Title: PDLIM1 (PDZ and LIM domain 1) in Chlorocebus sabaeus

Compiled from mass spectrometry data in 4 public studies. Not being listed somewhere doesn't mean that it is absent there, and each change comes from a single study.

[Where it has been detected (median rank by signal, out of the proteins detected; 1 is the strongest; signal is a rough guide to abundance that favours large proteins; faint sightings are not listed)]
- COS-7 cells [#2400 of 7900 (1 study)]
- Vero E6 cells (Chlorocebus sabaeus with Severe acute respiratory syndrome coronavirus 2) [#2700 of 4400 (3 studies, 2100 to 3200)]
- Vero E6 cells [#3500 of 6100 (1 study)]